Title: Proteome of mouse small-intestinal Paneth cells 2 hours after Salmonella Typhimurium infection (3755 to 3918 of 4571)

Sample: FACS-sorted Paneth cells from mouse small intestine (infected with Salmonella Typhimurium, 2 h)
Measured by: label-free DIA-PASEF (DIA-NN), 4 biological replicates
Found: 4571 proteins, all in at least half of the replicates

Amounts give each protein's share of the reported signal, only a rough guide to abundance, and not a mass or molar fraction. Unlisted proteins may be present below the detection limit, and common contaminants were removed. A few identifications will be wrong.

3755. Elac2: 12 ppm
3756. Nsa2: 12 ppm
3757. Mrpl32: 12 ppm
3758. Pnpla6: 12 ppm
3759. Nol6: 12 ppm
3760. Ppwd1: 12 ppm
3761. Specc1l: 12 ppm
3762. Rnase1: 12 ppm
3763. Pard6b: 12 ppm
3764. Slc12a7: 12 ppm
3765. Reps2: 12 ppm
3766. Ntpcr: 12 ppm
3767. Naip2: 12 ppm
3768. Bin1: 12 ppm
3769. St3gal6: 12 ppm
3770. Gsdme: 12 ppm
3771. Adcy6: 12 ppm
3772. Pomt2: 12 ppm
3773. Nars2: 12 ppm
3774. Oxnad1: 12 ppm
3775. Hnf1a: 12 ppm
3776. Pars2: 12 ppm
3777. Traf6: 12 ppm
3778. Impa2: 12 ppm
3779. Stxbp5: 12 ppm
3780. Thoc7: 12 ppm
3781. Taf12: 12 ppm
3782. Reg3b: 12 ppm
3783. Mrpl11: 12 ppm
3784. Zdhhc20: 12 ppm
3785. Gga2: 12 ppm
3786. Rmc1: 12 ppm
3787. Rab15: 12 ppm
3788. Nras: 12 ppm
3789. Sipa1l3: 12 ppm
3790. Me1: 12 ppm
3791. Tmem254: 12 ppm
3792. Fam83e: 12 ppm
3793. Cdk6: 12 ppm
3794. Mbd1: 12 ppm
3795. Pkn2: 11 ppm
3796. Sbno1: 11 ppm
3797. Sumf2: 11 ppm
3798. Ep300: 11 ppm
3799. Ssbp1: 11 ppm
3800. Osbpl9: 11 ppm
3801. Galnt2: 11 ppm
3802. Pdlim7: 11 ppm
3803. Smim20: 11 ppm
3804. Tbck: 11 ppm
3805. Stat5b: 11 ppm
3806. Myd88: 11 ppm
3807. B3gnt7: 11 ppm
3808. Edem2: 11 ppm
3809. Rdh13: 11 ppm
3810. Neu1: 11 ppm
3811. Lemd3: 11 ppm
3812. Tac1: 11 ppm
3813. Hcfc2: 11 ppm
3814. Bcl10: 11 ppm
3815. Pex3: 11 ppm
3816. Coq5: 11 ppm
3817. Mical2: 11 ppm
3818. Ckap4: 11 ppm
3819. Cdc34: 11 ppm
3820. Rnf214: 11 ppm
3821. Utp4: 11 ppm
3822. Cpsf4: 11 ppm
3823. Cdhr5: 11 ppm
3824. Arhgef28: 11 ppm
3825. Ythdc2: 11 ppm
3826. Tbc1d2: 11 ppm
3827. Mycbp2: 11 ppm
3828. Slc7a6os: 11 ppm
3829. Eif2ak4: 11 ppm
3830. Grsf1: 11 ppm
3831. Smchd1: 11 ppm
3832. Dars2: 11 ppm
3833. Pigw: 11 ppm
3834. Wdr70: 11 ppm
3835. Gramd4: 11 ppm
3836. Mepce: 11 ppm
3837. Noc4l: 11 ppm
3838. Kiaa0319l: 11 ppm
3839. Fastkd2: 11 ppm
3840. Ints10: 11 ppm
3841. Ctdp1: 11 ppm
3842. Zfand5: 11 ppm
3843. Tmem43: 11 ppm
3844. Lrch4: 11 ppm
3845. Tent5a: 11 ppm
3846. Ubqln2: 11 ppm
3847. Cdc40: 11 ppm
3848. Ahsa2: 11 ppm
3849. Kri1: 11 ppm
3850. Trappc9: 11 ppm
3851. Polr1e: 11 ppm
3852. Psen1: 11 ppm
3853. Tap1: 11 ppm
3854. Exoc6: 11 ppm
3855. Rufy3: 11 ppm
3856. Pwp2: 11 ppm
3857. Gtf3c4: 11 ppm
3858. Acp2: 11 ppm
3859. Trim33: 11 ppm
3860. Gpam: 11 ppm
3861. Sfr1: 11 ppm
3862. Skap2: 11 ppm
3863. Agap1: 11 ppm
3864. Atp6v0a1: 11 ppm
3865. Usp33: 11 ppm
3866. Timm21: 11 ppm
3867. Osbpl3: 11 ppm
3868. Cdc23: 11 ppm
3869. Gpkow: 11 ppm
3870. Wdr6: 11 ppm
3871. Rdh10: 11 ppm
3872. Palld: 11 ppm
3873. Mrpl45: 11 ppm
3874. Amfr: 11 ppm
3875. Tbrg4: 11 ppm
3876. Derpc: 11 ppm
3877. Rnf2: 11 ppm
3878. Ppil2: 11 ppm
3879. Acnat1: 11 ppm
3880. Mib1: 11 ppm
3881. Gla: 11 ppm
3882. Slc12a9: 11 ppm
3883. Ecsit: 11 ppm
3884. Pdpk1: 11 ppm
3885. Ephb2: 11 ppm
3886. Endog: 11 ppm
3887. Ube2o: 11 ppm
3888. Smcr8: 11 ppm
3889. Rabif: 11 ppm
3890. Fgfr1op2: 11 ppm
3891. Smg8: 11 ppm
3892. Ppfibp2: 11 ppm
3893. Il10rb: 11 ppm
3894. Supv3l1: 11 ppm
3895. Slc25a46: 11 ppm
3896. Mmaa: 11 ppm
3897. Lmtk2: 10 ppm
3898. Arhgef38: 10 ppm
3899. Vwa5b2: 10 ppm
3900. Pnisr: 10 ppm
3901. Ppp3cb: 10 ppm
3902. Cebpz: 10 ppm
3903. Mrpl48: 10 ppm
3904. Chd2: 10 ppm
3905. Rpp30: 10 ppm
3906. Mettl9: 10 ppm
3907. Mea1: 10 ppm
3908. Cxxc1: 10 ppm
3909. Mrpl55: 10 ppm
3910. Mgat1: 10 ppm
3911. Rbm19: 10 ppm
3912. Mff: 10 ppm
3913. RtcA: 10 ppm
3914. Mrtfb: 10 ppm
3915. Steep1: 10 ppm
3916. Exd2: 10 ppm
3917. Mrpl14: 10 ppm
3918. Cdk18: 10 ppm